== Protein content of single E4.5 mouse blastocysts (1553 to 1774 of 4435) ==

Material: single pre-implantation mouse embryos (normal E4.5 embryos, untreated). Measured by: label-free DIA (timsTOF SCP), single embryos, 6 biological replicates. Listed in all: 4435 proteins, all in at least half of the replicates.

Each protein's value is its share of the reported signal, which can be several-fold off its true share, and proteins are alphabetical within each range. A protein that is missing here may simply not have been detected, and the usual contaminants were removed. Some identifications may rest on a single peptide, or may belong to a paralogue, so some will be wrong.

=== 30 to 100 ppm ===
{"gene_name": "Acad10", "protein": "Acyl-CoA dehydrogenase family member 10"}
{"gene_name": "Acly", "protein": "ATP-citrate synthase"}
{"gene_name": "Akap1", "protein": "A-kinase anchor protein 1, mitochondrial"}
{"gene_name": "Aldh16a1", "protein": "Aldehyde dehydrogenase family 16 member A1"}
{"gene_name": "Arhgap17", "protein": "Rho GTPase-activating protein 17"}
{"gene_name": "Armc1", "protein": "Armadillo repeat-containing protein 1"}
{"gene_name": "Arpp19", "protein": "cAMP-regulated phosphoprotein 19"}
{"gene_name": "Aspscr1", "protein": "Tether containing UBX domain for GLUT4"}
{"gene_name": "Atl2", "protein": "Atlastin-2"}
{"gene_name": "Atp6v1c1", "protein": "V-type proton ATPase subunit C 1"}
{"gene_name": "Atp6v1d", "protein": "V-type proton ATPase subunit D"}
{"gene_name": "Bcl7c", "protein": "B-cell CLL/lymphoma 7 protein family member C"}
{"gene_name": "Btaf1", "protein": "B-TFIID TATA-box binding protein associated factor 1"}
{"gene_name": "Cacybp", "protein": "Calcyclin-binding protein"}
{"gene_name": "Cad", "protein": "Multifunctional protein CAD"}
{"gene_name": "Carmil1", "protein": "F-actin-uncapping protein LRRC16A"}
{"gene_name": "Ccdc22", "protein": "Coiled-coil domain-containing protein 22"}
{"gene_name": "Ccdc43", "protein": "Coiled-coil domain-containing protein 43"}
{"gene_name": "Ccdc6", "protein": "Coiled-coil domain-containing protein 6"}
{"gene_name": "Ccdc85a", "protein": "Coiled-coil domain-containing protein 85A"}
{"gene_name": "Cdk11b", "protein": "Cyclin-dependent kinase 11B"}
{"gene_name": "Cdkn2aipnl", "protein": "CDKN2AIP N-terminal-like protein"}
{"gene_name": "Cept1", "protein": "Choline/ethanolaminephosphotransferase 1"}
{"gene_name": "Cgnl1", "protein": "Cingulin-like protein 1"}
{"gene_name": "Chd4", "protein": "Chromodomain-helicase-DNA-binding protein 4"}
{"gene_name": "Chrac1", "protein": "Chromatin accessibility complex protein 1"}
{"gene_name": "Ciao2b", "protein": "Cytosolic iron-sulfur assembly component 2B"}
{"gene_name": "Cnot3", "protein": "CCR4-NOT transcription complex subunit 3"}
{"gene_name": "Coa3", "protein": "Cytochrome c oxidase assembly factor 3 homolog, mitochondrial"}
{"gene_name": "Commd2", "protein": "COMM domain-containing protein 2"}
{"gene_name": "Cpsf3", "protein": "Cleavage and polyadenylation specificity factor subunit 3"}
{"gene_name": "Cpt2", "protein": "Carnitine O-palmitoyltransferase 2, mitochondrial"}
{"gene_name": "Csnk1a1", "protein": "Casein kinase I isoform alpha"}
{"gene_name": "Cul5", "protein": "Cullin-5"}
{"gene_name": "Cyb5b", "protein": "Cytochrome b5 type B"}
{"gene_name": "Dap3", "protein": "Small ribosomal subunit protein mS29"}
{"gene_name": "Dctn3", "protein": "Dynactin subunit 3"}
{"gene_name": "Ddx27", "protein": "Probable ATP-dependent RNA helicase DDX27"}
{"gene_name": "Dnah2", "protein": "Dynein axonemal heavy chain 2"}
{"gene_name": "Dnajb11", "protein": "DnaJ homolog subfamily B member 11"}
{"gene_name": "Dohh", "protein": "Deoxyhypusine hydroxylase"}
{"gene_name": "Dpm1", "protein": "Dolichol-phosphate mannosyltransferase subunit 1"}
{"gene_name": "Drg2", "protein": "Developmentally-regulated GTP-binding protein 2"}
{"gene_name": "Dus3l", "protein": "tRNA-dihydrouridine(47) synthase [NAD(P)(+)]"}
{"gene_name": "Dync1h1", "protein": "Cytoplasmic dynein 1 heavy chain 1"}
{"gene_name": "Ebna1bp2", "protein": "Probable rRNA-processing protein EBP2"}
{"gene_name": "Eci1", "protein": "Enoyl-CoA delta isomerase 1, mitochondrial"}
{"gene_name": "Ecsit", "protein": "Evolutionarily conserved signaling intermediate in Toll pathway, mitochondrial"}
{"gene_name": "Eef1e1", "protein": "Eukaryotic translation elongation factor 1 epsilon-1"}
{"gene_name": "Ehd4", "protein": "EH domain-containing protein 4"}
{"gene_name": "Eif2b2", "protein": "Translation initiation factor eIF2B subunit beta"}
{"gene_name": "Eif2b5", "protein": "Translation initiation factor eIF2B subunit epsilon"}
{"gene_name": "Eif4a2", "protein": "Eukaryotic initiation factor 4A-II"}
{"gene_name": "Emc4", "protein": "ER membrane protein complex subunit 4"}
{"gene_name": "Emc7", "protein": "Endoplasmic reticulum membrane protein complex subunit 7"}
{"gene_name": "Eomes", "protein": "Eomesodermin homolog"}
{"gene_name": "Eppk1", "protein": "Epiplakin"}
{"gene_name": "Esrp2", "protein": "Epithelial splicing regulatory protein 2"}
{"gene_name": "Esyt1", "protein": "Extended synaptotagmin-1"}
{"gene_name": "Exosc2", "protein": "Exosome complex component RRP4"}
{"gene_name": "Fam162a", "protein": "Protein FAM162A"}
{"gene_name": "Fdxr", "protein": "NADPH:adrenodoxin oxidoreductase, mitochondrial"}
{"gene_name": "Frg1", "protein": "Protein FRG1"}
{"gene_name": "Galt", "protein": "Galactose-1-phosphate uridylyltransferase"}
{"gene_name": "Glb1", "protein": "Beta-galactosidase"}
{"gene_name": "Gls", "protein": "Glutaminase kidney isoform, mitochondrial"}
{"gene_name": "Gmppa", "protein": "Mannose-1-phosphate guanylyltransferase regulatory subunit alpha"}
{"gene_name": "Gns", "protein": "N-acetylglucosamine-6-sulfatase"}
{"gene_name": "Golga7", "protein": "Golgin subfamily A member 7"}
{"gene_name": "Grwd1", "protein": "Glutamate-rich WD repeat-containing protein 1"}
{"gene_name": "Gtf2f2", "protein": "General transcription factor IIF subunit 2"}
{"gene_name": "Hat1", "protein": "Histone acetyltransferase type B catalytic subunit"}
{"gene_name": "Hdhd5", "protein": "Haloacid dehalogenase-like hydrolase domain-containing 5"}
{"gene_name": "Hibadh", "protein": "3-hydroxyisobutyrate dehydrogenase, mitochondrial"}
{"gene_name": "Hic2", "protein": "Hypermethylated in cancer 2 protein"}
{"gene_name": "Hmg20a", "protein": "High mobility group protein 20A"}
{"gene_name": "Hscb", "protein": "Iron-sulfur cluster co-chaperone protein HscB"}
{"gene_name": "Hspa14", "protein": "Heat shock 70 kDa protein 14"}
{"gene_name": "Htatsf1", "protein": "17S U2 SnRNP complex component HTATSF1"}
{"gene_name": "Igbp1", "protein": "Immunoglobulin-binding protein 1"}
{"gene_name": "Ipo7", "protein": "Importin-7"}
{"gene_name": "Ist1", "protein": "IST1 homolog"}
{"gene_name": "Itprid2", "protein": "Protein ITPRID2"}
{"gene_name": "Kdm5a", "protein": "Lysine-specific demethylase 5A"}
{"gene_name": "Khdc1a/Khdc1c", "protein": "KH homology domain-containing protein 1A"}
{"gene_name": "Khdc3", "protein": "KH domain-containing protein 3"}
{"gene_name": "Kif2a", "protein": "Kinesin-like protein KIF2A"}
{"gene_name": "Kif2c", "protein": "Kinesin-like protein KIF2C"}
{"gene_name": "Klc4", "protein": "Kinesin light chain 4"}
{"gene_name": "Kpna3", "protein": "Importin subunit alpha-4"}
{"gene_name": "Lad1", "protein": "Ladinin-1"}
{"gene_name": "Lsm14a", "protein": "Protein LSM14 homolog A"}
{"gene_name": "Lta4h", "protein": "Leukotriene A-4 hydrolase"}
{"gene_name": "Lyrm4", "protein": "LYR motif-containing protein 4"}
{"gene_name": "Map7", "protein": "Ensconsin"}
{"gene_name": "Max", "protein": "Protein max"}
{"gene_name": "Mccc1", "protein": "Methylcrotonoyl-CoA carboxylase subunit alpha, mitochondrial"}
{"gene_name": "Mcmbp", "protein": "Mini-chromosome maintenance complex-binding protein"}
{"gene_name": "Mfap1a/Mfap1b", "protein": "Microfibrillar-associated protein 1A"}
{"gene_name": "Miox", "protein": "Inositol oxygenase"}
{"gene_name": "Morf4l2", "protein": "Mortality factor 4-like protein 2"}
{"gene_name": "Mpp7", "protein": "MAGUK p55 subfamily member 7"}
{"gene_name": "Mrpl13", "protein": "Large ribosomal subunit protein uL13m"}
{"gene_name": "Mrpl18", "protein": "Large ribosomal subunit protein uL18m"}
{"gene_name": "Mrpl39", "protein": "Large ribosomal subunit protein mL39"}
{"gene_name": "Mrps22", "protein": "Small ribosomal subunit protein mS22"}
{"gene_name": "Mrps23", "protein": "Small ribosomal subunit protein mS23"}
{"gene_name": "Mtarc2", "protein": "Mitochondrial amidoxime reducing component 2"}
{"gene_name": "Mvd", "protein": "Diphosphomevalonate decarboxylase"}
{"gene_name": "Myl9", "protein": "Myosin regulatory light polypeptide 9"}
{"gene_name": "Myo1d", "protein": "Unconventional myosin-Id"}
{"gene_name": "Naa20", "protein": "N-alpha-acetyltransferase 20"}
{"gene_name": "Nap1l4", "protein": "Nucleosome assembly protein 1-like 4"}
{"gene_name": "Nat10", "protein": "RNA cytidine acetyltransferase"}
{"gene_name": "Naxd", "protein": "ATP-dependent (S)-NAD(P)H-hydrate dehydratase"}
{"gene_name": "Naxe", "protein": "NAD(P)H-hydrate epimerase"}
{"gene_name": "Ndufa10", "protein": "NADH dehydrogenase [ubiquinone] 1 alpha subcomplex subunit 10, mitochondrial"}
{"gene_name": "Ndufa9", "protein": "NADH dehydrogenase [ubiquinone] 1 alpha subcomplex subunit 9, mitochondrial"}
{"gene_name": "Ndufb1", "protein": "NADH dehydrogenase [ubiquinone] 1 beta subcomplex subunit 1"}
{"gene_name": "Ndufs6", "protein": "NADH dehydrogenase [ubiquinone] iron-sulfur protein 6, mitochondrial"}
{"gene_name": "Niban2", "protein": "Protein Niban 2"}
{"gene_name": "Nid2", "protein": "Nidogen-2"}
{"gene_name": "Nipsnap2", "protein": "Protein NipSnap homolog 2"}
{"gene_name": "Nol11", "protein": "Nucleolar protein 11"}
{"gene_name": "Nt5c", "protein": "5'(3')-deoxyribonucleotidase, cytosolic type"}
{"gene_name": "Nubp2", "protein": "Cytosolic Fe-S cluster assembly factor NUBP2"}
{"gene_name": "Nudcd3", "protein": "NudC domain-containing protein 3"}
{"gene_name": "Nufip2", "protein": "FMR1-interacting protein NUFIP2"}
{"gene_name": "Nup133", "protein": "Nuclear pore complex protein Nup133"}
{"gene_name": "Nup43", "protein": "Nucleoporin Nup43"}
{"gene_name": "Ocln", "protein": "Occludin"}
{"gene_name": "Ogt", "protein": "UDP-N-acetylglucosamine--peptide N-acetylglucosaminyltransferase 110 kDa subunit"}
{"gene_name": "Ooep", "protein": "Oocyte-expressed protein homolog"}
{"gene_name": "P4ha1", "protein": "Prolyl 4-hydroxylase subunit alpha-1"}
{"gene_name": "Pak4", "protein": "Serine/threonine-protein kinase PAK 4"}
{"gene_name": "Pcbd2", "protein": "Pterin-4-alpha-carbinolamine dehydratase 2"}
{"gene_name": "Pds5a", "protein": "Sister chromatid cohesion protein PDS5 homolog A"}
{"gene_name": "Pfdn4", "protein": "Prefoldin subunit 4"}
{"gene_name": "Pin4", "protein": "Peptidyl-prolyl cis-trans isomerase NIMA-interacting 4"}
{"gene_name": "Pitpnb", "protein": "Phosphatidylinositol transfer protein beta isoform"}
{"gene_name": "Plekha7", "protein": "Pleckstrin homology domain-containing family A member 7"}
{"gene_name": "Plod2", "protein": "Procollagen-lysine,2-oxoglutarate 5-dioxygenase 2"}
{"gene_name": "Pls3", "protein": "Plastin-3"}
{"gene_name": "Polr2c", "protein": "DNA-directed RNA polymerase II subunit RPB3"}
{"gene_name": "Ppp1r13l", "protein": "RelA-associated inhibitor"}
{"gene_name": "Ppp6r3", "protein": "Serine/threonine-protein phosphatase 6 regulatory subunit 3"}
{"gene_name": "Prkar1a", "protein": "cAMP-dependent protein kinase type I-alpha regulatory subunit"}
{"gene_name": "Prrc2a", "protein": "Protein PRRC2A"}
{"gene_name": "Psmd5", "protein": "26S proteasome non-ATPase regulatory subunit 5"}
{"gene_name": "Ptma", "protein": "Prothymosin alpha"}
{"gene_name": "Ptpn2", "protein": "Tyrosine-protein phosphatase non-receptor type 2"}
{"gene_name": "Ptpra", "protein": "Receptor-type tyrosine-protein phosphatase alpha"}
{"gene_name": "Pycr3", "protein": "Pyrroline-5-carboxylate reductase 3"}
{"gene_name": "Rab11fip1", "protein": "Rab11 family-interacting protein 1"}
{"gene_name": "Rab11fip5", "protein": "Rab11 family-interacting protein 5"}
{"gene_name": "Rab35", "protein": "Ras-related protein Rab-35"}
{"gene_name": "Rab8a", "protein": "Ras-related protein Rab-8A"}
{"gene_name": "Rala", "protein": "Ras-related protein Ral-A"}
{"gene_name": "Ralb", "protein": "Ras-related protein Ral-B"}
{"gene_name": "Rars2", "protein": "Probable arginine--tRNA ligase, mitochondrial"}
{"gene_name": "Rbm27", "protein": "RNA-binding protein 27"}
{"gene_name": "Relch", "protein": "RAB11-binding protein RELCH"}
{"gene_name": "Rhot1", "protein": "Mitochondrial Rho GTPase 1"}
{"gene_name": "Rida", "protein": "2-iminobutanoate/2-iminopropanoate deaminase"}
{"gene_name": "Riok3", "protein": "Serine/threonine-protein kinase RIO3"}
{"gene_name": "Rpap3", "protein": "RNA polymerase II-associated protein 3"}
{"gene_name": "Rpl39", "protein": "Large ribosomal subunit protein eL39"}
{"gene_name": "Rps27", "protein": "Small ribosomal subunit protein eS27"}
{"gene_name": "Rps6ka1", "protein": "Ribosomal protein S6 kinase alpha-1"}
{"gene_name": "Rtf1", "protein": "RNA polymerase-associated protein RTF1 homolog"}
{"gene_name": "S100a10", "protein": "Protein S100-A10"}
{"gene_name": "Sdhb", "protein": "Succinate dehydrogenase [ubiquinone] iron-sulfur subunit, mitochondrial"}
{"gene_name": "Sec24c", "protein": "SEC24 homolog C, COPII coat complex component"}
{"gene_name": "Selenbp1", "protein": "Methanethiol oxidase"}
{"gene_name": "Sephs2", "protein": "Selenide, water dikinase 2"}
{"gene_name": "Sfxn1", "protein": "Sideroflexin-1"}
{"gene_name": "Slc12a7", "protein": "Solute carrier family 12 member 7"}
{"gene_name": "Slc25a31", "protein": "ADP/ATP translocase 4"}
{"gene_name": "Slx9", "protein": "Ribosome biogenesis protein SLX9 homolog"}
{"gene_name": "Smap1", "protein": "Stromal membrane-associated protein 1"}
{"gene_name": "Smu1", "protein": "WD40 repeat-containing protein SMU1"}
{"gene_name": "Snrnp27", "protein": "U4/U6.U5 small nuclear ribonucleoprotein 27 kDa protein"}
{"gene_name": "Snx4", "protein": "Sorting nexin-4"}
{"gene_name": "Snx9", "protein": "Sorting nexin-9"}
{"gene_name": "Son", "protein": "Protein SON"}
{"gene_name": "Srp54", "protein": "Signal recognition particle subunit SRP54"}
{"gene_name": "Srp68", "protein": "Signal recognition particle subunit SRP68"}
{"gene_name": "Supt5h", "protein": "Transcription elongation factor SPT5"}
{"gene_name": "Taf15", "protein": "TAF15 RNA polymerase II, TATA box binding protein (TBP)-associated factor"}
{"gene_name": "Tbc1d13", "protein": "TBC1 domain family member 13"}
{"gene_name": "Tcn2", "protein": "Transcobalamin-2"}
{"gene_name": "Tex264", "protein": "Testis-expressed protein 264 homolog"}
{"gene_name": "Thoc2", "protein": "THO complex subunit 2"}
{"gene_name": "Tle6", "protein": "Transducin-like enhancer protein 6"}
{"gene_name": "Tmem126a", "protein": "Transmembrane protein 126A"}
{"gene_name": "Tmem41b", "protein": "Transmembrane protein 41B"}
{"gene_name": "Tomm34", "protein": "Mitochondrial import receptor subunit TOM34"}
{"gene_name": "Tor1aip2", "protein": "Torsin-1A-interacting protein 2, isoform IFRG15"}
{"gene_name": "Tpd52l2", "protein": "Tumor protein D54"}
{"gene_name": "Trip10", "protein": "Cdc42-interacting protein 4"}
{"gene_name": "Trip12", "protein": "E3 ubiquitin-protein ligase TRIP12"}
{"gene_name": "Ttn", "protein": "Titin"}
{"gene_name": "Txndc5", "protein": "Thioredoxin domain-containing protein 5"}
{"gene_name": "Ube2a", "protein": "Ubiquitin-conjugating enzyme E2 A"}
{"gene_name": "Ubqln4", "protein": "Ubiquilin-4"}
{"gene_name": "Ufd1", "protein": "Ubiquitin recognition factor in ER-associated degradation protein 1"}
{"gene_name": "Uqcrq", "protein": "Cytochrome b-c1 complex subunit 8"}
{"gene_name": "Usp15", "protein": "Ubiquitin carboxyl-terminal hydrolase 15"}
{"gene_name": "Uvrag", "protein": "UV radiation resistance-associated protein"}
{"gene_name": "Vill", "protein": "Villin-like protein"}
{"gene_name": "Vps25", "protein": "Vacuolar protein-sorting-associated protein 25"}
{"gene_name": "Vps52", "protein": "Vacuolar protein sorting-associated protein 52 homolog"}
{"gene_name": "Wdr12", "protein": "Ribosome biogenesis protein WDR12"}
{"gene_name": "Xpo1", "protein": "Exportin-1"}
{"gene_name": "Xrcc5", "protein": "X-ray repair cross-complementing protein 5"}
{"gene_name": "Ykt6", "protein": "Synaptobrevin homolog YKT6"}
{"gene_name": "Yme1l1", "protein": "ATP-dependent zinc metalloprotease YME1L1"}
{"gene_name": "Ythdf2", "protein": "YTH domain-containing family protein 2"}
{"gene_name": "Ythdf3", "protein": "YTH domain-containing family protein 3"}
{"gene_name": "Zc3h18", "protein": "Zinc finger CCCH domain-containing protein 18"}
{"gene_name": "Zc3hav1", "protein": "Zinc finger CCCH-type antiviral protein 1"}
{"gene_name": "Znf622", "protein": "Cytoplasmic 60S subunit biogenesis factor ZNF622"}